**COX7A2L, Cytochrome c oxidase subunit 7A2-like, mitochondrial in Homo sapiens [O14548] (entries 1 to 217 of 651)**

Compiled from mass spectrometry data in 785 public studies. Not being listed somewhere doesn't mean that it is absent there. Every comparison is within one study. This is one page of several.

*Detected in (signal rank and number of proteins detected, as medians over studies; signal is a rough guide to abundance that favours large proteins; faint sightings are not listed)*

- jejunal enterocytes; #220 of 6200 (1 study)
- brain organoids (Homo sapiens with Oropouche virus); #370 of 5200 (1 study)
- substantia nigra; #520 of 4800 (3 studies, 430 to 2300)
- patient-derived tumoroids; #620 of 6600 (1 study)
- OV231 cells; #690 of 7200 (1 study)
- jejunal mucosa; #660 of 6400 (1 study)
- temporal cortex; #580 of 4800 (2 studies, 470 to 690)
- prefrontal cortex; #620 of 5000 (2 studies, 620 to 630)
- neurons; #700 of 5800 (1 study)
- sensorimotor cortex; #520 of 3200 (1 study)
- double-positive cells; #710 of 5800 (1 study)
- colon goblet cells; #860 of 6800 (1 study)
- leukemic stem/progenitor cells; #940 of 7800 (1 study)
- PEO1 cells; #850 of 6300 (1 study)
- proximal tubular epithelial cells; #880 of 6400 (1 study)
- mobilized peripheral blood CD34+ cells; #1100 of 8300 (1 study)
- middle temporal gyrus; #670 of 3200 (1 study)
- interventricular septum; #870 of 5400 (1 study)
- motor cortex; #680 of 3000 (1 study)
- occipital artery; #800 of 4200 (1 study)
- teratoma; #730 of 3400 (1 study)
- anterior lens capsule; #920 of 5500 (1 study)
- transplanted colon organoids; #890 of 4700 (1 study)
- NUGC-4 cells; #630 of 2300 (1 study)
- temporal artery; #890 of 4200 (1 study)
- microglia; #1200 of 7200 (1 study)
- colon organoids; #1300 of 7500 (1 study)
- glioblastoma primary cells; #830 of 3200 (1 study)
- valve interstitial cells; #1300 of 7600 (1 study)
- OVCAR-3 cells; #1300 of 7300 (3 studies, 460 to 2500)
- cerebellum; #930 of 3700 (4 studies, 460 to 1200)
- kidney tubules; #1100 of 5000 (1 study)
- skin tumor; #1200 of 6500 (1 study)
- occipital cortex; #1000 of 3800 (1 study)
- SW1463 cells; #1500 of 8600 (1 study)
- cerebral cortex; #1200 of 5500 (5 studies, 690 to 1400)
- adrenal gland; #1300 of 6300 (3 studies, 1200 to 2900)
- telencephalic organoids; #1300 of 5900 (1 study)
- OV81.2 cells; #1400 of 7200 (1 study)
- right atrial appendage; #1100 of 3900 (1 study)
- pericytes (Homo sapiens with Severe acute respiratory syndrome coronavirus 2); #1400 of 6500 (1 study)
- pancreatic ductal adenocarcinoma xenograft (Homo sapiens with Mus musculus); #940 of 2800 (1 study)
- parietal cortex; #1100 of 3700 (1 study)
- frontal cortex; #1200 of 4100 (3 studies, 1000 to 3500)
- Calu-3 cells; #1600 of 7400 (2 studies, 1300 to 1800)
- bile duct; #1300 of 4600 (1 study)
- left atrium; #1300 of 5300 (1 study)
- primary hepatocytes; #1400 of 5400 (2 studies, 1300 to 1400)
- hippocampus; #1200 of 4100 (3 studies, 800 to 1400)
- high-grade glioma; #1300 of 4600 (1 study)
- HPAF-II cells; #830 of 1900 (1 study)
- iPSC-derived cardiomyocytes; #1500 of 6000 (7 studies, 500 to 4300)
- iPSC-derived dopaminergic neurons; #1800 of 8800 (1 study)
- pericytes (Homo sapiens with Human immunodeficiency virus 1 with Severe acute respiratory syndrome coronavirus 2); #1600 of 6500 (1 study)
- colon mucosa; #1200 of 4100 (2 studies, 1100 to 1400)
- prostate cancer organoids; #1600 of 7100 (1 study)
- CuFi-5 cells; #1200 of 3700 (1 study)
- left ventricle; #1400 of 5000 (5 studies, 860 to 1400)
- colorectal cancer organoids; #1600 of 6200 (1 study)
- CD4+ T cells; #1800 of 7700 (3 studies, 1500 to 4800)
- HepAD38 cells; #1300 of 4400 (1 study)
- cerebellar cortex; #780 of 1500 (1 study)
- jejunal enteroids; #1700 of 6700 (1 study)
- kidney cortex; #1400 of 4600 (2 studies, 770 to 2000)
- heart left ventricle; #1200 of 3100 (5 studies, 870 to 1800)
- T-ALL cells; #1800 of 7500 (1 study)
- H1299 cells; #1800 of 7500 (2 studies, 1300 to 2400)
- germinal vesicle oocytes; #1600 of 6000 (1 study)
- hippocampal graft (Homo sapiens with Mus musculus); #1800 of 7600 (1 study)
- left ventricle myocardium; #1100 of 2700 (2 studies, 880 to 1300)
- brain; #1400 of 4700 (5 studies, 700 to 3200)
- HaCaT cells (Homo sapiens with Human alphaherpesvirus 1); #1600 of 5800 (1 study)
- HCT-15 cells; #1600 of 5900 (2 studies, 1200 to 2100)
- Merkel cell carcinoma xenograft tumor (Homo sapiens with Mus musculus); #2200 of 11000 (1 study)
- MKN45 cells; #1100 of 2400 (1 study)
- EBC-1 cells; #1800 of 7100 (1 study)
- Calu-3 cells (Homo sapiens with Severe acute respiratory syndrome coronavirus 2); #1900 of 7400 (3 studies, 1600 to 2800)
- kidney; #1200 of 3200 (7 studies, 700 to 2100)
- brainstem; #1400 of 4000 (1 study)
- BLM cells; #1900 of 7700 (1 study)
- CD4+CCR6+ T cells; #1600 of 5000 (1 study)
- HFE145 cells; #1100 of 2400 (1 study)
- HGEK-16 gingival keratinocytes (Homo sapiens with Aggregatibacter aphrophilus); #1300 of 3300 (1 study)
- heart; #1300 of 3100 (4 studies, 870 to 1700)
- temporal lobe; #1400 of 3800 (1 study)
- pericytes; #1800 of 6500 (1 study)
- colon; #1500 of 4400 (6 studies, 1000 to 2400)
- MCF7 and T47D cells; #2000 of 7400 (1 study)
- HGEK-16 gingival keratinocytes (Homo sapiens with Aggregatibacter aphrophilus with Aggregatibacter actinomycetemcomitans); #1300 of 3300 (1 study)
- kidney tubulointerstitium; #1900 of 6800 (1 study)
- A431 cells; #2100 of 7900 (3 studies, 750 to 2800)
- premotor cortex; #1400 of 3700 (1 study)
- induced hepatocytes; #1800 of 5900 (1 study)
- HGEK-16 gingival keratinocytes (Homo sapiens with Aggregatibacter actinomycetemcomitans); #1400 of 3300 (1 study)
- 293T cells; #2100 of 7600 (1 study)
- bone marrow; #1500 of 3800 (2 studies, 980 to 2100)
- peripheral blood AML blasts; #1800 of 5500 (1 study)
- ChiPS4 cells; #1500 of 3900 (1 study)
- left atrial appendage; #1200 of 2200 (1 study)
- astrocytes (Homo sapiens with Human immunodeficiency virus 1 with Severe acute respiratory syndrome coronavirus 2); #1900 of 5600 (1 study)
- white matter; #1800 of 5200 (2 studies, 1700 to 2000)
- amygdala; #1000 of 1700 (1 study)
- testis; #1900 of 5700 (1 study)
- 293T cells (Homo sapiens with Severe acute respiratory syndrome coronavirus 2); #2200 of 7600 (1 study)
- HGEK-16 gingival keratinocytes; #1400 of 3100 (1 study)
- myocardium; #1400 of 2800 (1 study)
- HUVEC-CS cells; #2000 of 5900 (1 study)
- right ventricle myocardium; #1300 of 2600 (1 study)
- gastric cancer cell lines; #2300 of 7500 (1 study)
- neural progenitor cells; #2200 of 7300 (3 studies, 750 to 2600)
- NCI-H2030 cells; #2000 of 5600 (2 studies, 1800 to 2100)
- blood platelets; #1600 of 3700 (2 studies, 1500 to 1700)
- hepatocytes; #1600 of 3500 (7 studies, 300 to 2100)
- A549 cells (Homo sapiens with Influenza A virus); #2200 of 7100 (4 studies, 1000 to 3300)
- soleus muscle; #2000 of 5800 (1 study)
- A549 cells; #2200 of 6500 (24 studies, middle half 1600 to 2500)
- MCF-7 cells; #2200 of 6400 (21 studies, middle half 1700 to 2400)
- Purkinje cells; #1600 of 3400 (1 study)
- tonsil; #1900 of 5000 (1 study)
- KYSE-270 cells; #2500 of 8300 (1 study)
- H460 cells; #1900 of 4800 (2 studies, 1700 to 2000)
- OMM2.5 cells; #1600 of 3400 (1 study)
- astrocytes (Homo sapiens with Severe acute respiratory syndrome coronavirus 2); #2000 of 5600 (1 study)
- HepaRG cells; #1300 of 2200 (1 study)
- hepatocyte spheroids; #1600 of 3400 (2 studies, 1400 to 1800)
- astrocytes; #2100 of 5600 (1 study)
- MV4-11 cells; #2300 of 6700 (5 studies, 1800 to 3500)
- right atrium; #2000 of 5200 (2 studies, 1400 to 2600)
- thyroid gland; #1800 of 4000 (1 study)
- MAST109 cells; #2600 of 8700 (1 study)
- endothelial colony forming cells; #2600 of 8300 (1 study)
- dorsolateral prefrontal cortex; #1500 of 2800 (1 study)
- chronic lymphocytic leukemia cells; #1800 of 4000 (2 studies, 1400 to 2300)
- HepG2 cells; #2300 of 6700 (17 studies, middle half 1900 to 2700)
- iPSC-derived microglia; #2300 of 6500 (3 studies, 890 to 2600)
- A549 cells (Homo sapiens with Severe acute respiratory syndrome coronavirus 2); #1800 of 4100 (4 studies, 1400 to 2800)
- DLD-1 cells; #2700 of 8900 (3 studies, 2600 to 3200)
- PSN1 cells; #2700 of 8900 (1 study)
- medulla oblongata; #1600 of 2900 (1 study)
- H1944 cells; #1500 of 2700 (1 study)
- ascending colon; #1400 of 2300 (1 study)
- A549 cells (Homo sapiens with Simian adenovirus Y25 with Severe acute respiratory syndrome coronavirus 2); #2300 of 6400 (1 study)
- SK-MEL-2 cells; #2400 of 6600 (1 study)
- HEK293 Flp-In cells; #2700 of 8400 (1 study)
- CD4+ CAR-T cells; #2100 of 5100 (1 study)
- DKFZ-BT66 cells; #2200 of 5700 (1 study)
- AC16 cells (Homo sapiens with Severe acute respiratory syndrome coronavirus 2); #2000 of 4400 (1 study)
- gingival fibroblasts (Homo sapiens with Human alphaherpesvirus 1); #2100 of 5200 (1 study)
- neutrophils; #2100 of 5000 (1 study)
- MCF10A cells; #2500 of 6800 (6 studies, 1500 to 3900)
- T47D cells; #2200 of 5600 (5 studies, 1200 to 3200)
- monocytes; #1900 of 3900 (1 study)
- cancer cell lines; #2500 of 6900 (2 studies, 2100 to 2900)
- epithelial cells; #1600 of 2900 (1 study)
- peripheral blood leukemia cells; #2300 of 5600 (3 studies, 1900 to 2700)
- peripheral blood mononuclear cells; #2400 of 6100 (4 studies, 1100 to 2700)
- U2OS cells; #2400 of 6500 (14 studies, middle half 2100 to 2600)
- urinary bladder; #2100 of 4600 (1 study)
- Huh7 cells (Homo sapiens with Severe acute respiratory syndrome coronavirus 2); #2300 of 5900 (2 studies, 2200 to 2500)
- liver; #2100 of 4800 (16 studies, middle half 1800 to 2600)
- paraganglioma; #1800 of 3500 (1 study)
- intracellular in epithelial cells (Pseudomonas aeruginosa with Homo sapiens); #2000 of 4200 (1 study)
- fibroblasts; #2500 of 6800 (3 studies, 1800 to 4100)
- skin organoid epidermis; #2600 of 7100 (1 study)
- VL-17A cells; #2400 of 6100 (1 study)
- Hs 578T cells; #2300 of 5800 (1 study)
- cardiac organoids; #2200 of 5200 (2 studies, 1800 to 2700)
- cancer-associated fibroblasts; #2500 of 6700 (2 studies, 2300 to 2700)
- sperm; #2200 of 5000 (3 studies, 1500 to 2700)
- AC16 cells; #2500 of 6500 (2 studies)
- SF188 cells; #1600 of 2800 (1 study)
- SaOS-2 cells; #2300 of 5400 (2 studies, 1200 to 3400)
- PANC-1 cells; #2700 of 7800 (3 studies, 2500 to 5100)
- intestinal organoid monolayers (Homo sapiens with microbial community); #2500 of 6300 (1 study)
- HaCaT cells; #2600 of 7100 (4 studies, 800 to 3700)
- breast tumor; #2300 of 5700 (2 studies, 1600 to 3100)
- monocyte-derived macrophages; #2400 of 5800 (5 studies, 1800 to 3200)
- acute myeloid leukemia cells; #2000 of 4300 (1 study)
- keratinocytes; #2000 of 4300 (1 study)
- dentate gyrus; #2200 of 4900 (1 study)
- PC-3 cells; #2700 of 7500 (5 studies, 2000 to 5100)
- SK-N-BE(2) cells; #2600 of 6800 (2 studies, 2000 to 3200)
- bone marrow mesenchymal stem cells; #2300 of 5500 (2 studies)
- colorectal tumor; #2500 of 6100 (3 studies, 1500 to 3600)
- olfactory bulb; #1700 of 3000 (2 studies, 1600 to 1900)
- trophectoderm-like cells; #2900 of 8600 (1 study)
- exocrine pancreas; #2400 of 5800 (2 studies, 1800 to 3100)
- OVCAR-8 cells; #2500 of 6000 (3 studies, 1300 to 3200)
- macrophages; #2000 of 3900 (1 study)
- skin fibroblasts; #2400 of 5700 (3 studies, 2200 to 2600)
- AML cells; #2500 of 5800 (4 studies, 1000 to 4000)
- SK-MEL-147 cells; #2900 of 8000 (1 study)
- liver metastasis; #2700 of 7000 (1 study)
- EA.hy926 cells; #2900 of 7900 (2 studies, 2300 to 3400)
- SK-N-BE(2)-C cells; #2200 of 4700 (1 study)
- A549-hACE2 cells; #2700 of 6700 (1 study)
- nasal epithelium ALI culture; #2100 of 4300 (1 study)
- colorectal adenoma; #2300 of 5200 (2 studies, 2300 to 2400)
- LNCaP cells; #2600 of 6400 (4 studies, 1400 to 4100)
- nasal epithelium ALI culture (Homo sapiens with Severe acute respiratory syndrome coronavirus 2); #2100 of 4300 (1 study)
- CD3+ T cells; #1800 of 3100 (1 study)
- myotubes; #2300 of 4800 (1 study)
- CD34+ hematopoietic stem/progenitor cells; #2700 of 7000 (1 study)
- 2-cell embryo; #2600 of 6100 (1 study)
- SNU-C5 cells (Homo sapiens with Escherichia coli); #3100 of 9100 (1 study)
- meninges; #1600 of 2400 (1 study)
- DKFZ-BT40 cells; #2500 of 5600 (1 study)
- giant cell tumor of bone cells; #2800 of 7000 (1 study)
- bronchoalveolar lavage fluid; #2200 of 4600 (1 study)
- KCNR cells; #3100 of 8700 (1 study)
- K029A cells; #2700 of 6600 (1 study)
- skeletal muscle; #1900 of 3400 (2 studies, 1500 to 2400)
- WM239A cells; #2800 of 7200 (1 study)
- JHOC-5 cells; #2700 of 6900 (2 studies, 2000 to 3500)
- SK-HEP-1 cells; #2000 of 3600 (1 study)
- iPSC-derived macrophages; #2200 of 4500 (4 studies, 1300 to 3000)
- WM-266-4 cells; #1700 of 2500 (1 study)